Rattus norvegicus Sap30bp (SAP30 binding protein) [B5DFL5]

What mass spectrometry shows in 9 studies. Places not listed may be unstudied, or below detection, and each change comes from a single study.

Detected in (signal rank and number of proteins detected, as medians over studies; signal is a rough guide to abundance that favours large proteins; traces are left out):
* heart primordium  rank 1700 of 7200 (1 study)
* primitive heart tube  rank 2200 of 7100 (1 study)
* INS-1 cells  rank 2200 of 5000 (1 study)
* lung  rank 3000 of 7600 (2 studies, 2700 to 3300)
* NR8383 cells  rank 2900 of 6000 (1 study)
* INS-1E cells  rank 3800 of 10000 (1 study)
* R28 cells  rank 2600 of 4200 (1 study)
* cardiomyocytes  rank 2600 of 4000 (1 study)
* left ventricle  rank 3700 of 5400 (1 study)
* right atrium  rank 4000 of 5700 (1 study)

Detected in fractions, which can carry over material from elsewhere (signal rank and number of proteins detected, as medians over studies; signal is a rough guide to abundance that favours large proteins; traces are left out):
* INS-1E cells, nucleus  rank 1800 of 9300 (1 study)

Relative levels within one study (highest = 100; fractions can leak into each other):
* fractions of INS-1E cells: nucleus 100, whole 28, cytoplasm 17, membranes 16

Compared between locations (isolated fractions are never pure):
* cytoplasm vs total lysate, in Rattus norvegicus INS-1E cells: 2x lower (n=3)
* membrane fraction vs total lysate, in Rattus norvegicus INS-1E cells: 2.1x lower (n=3)
* nucleus vs total lysate, in Rattus norvegicus INS-1E cells: 3.4x higher (n=3)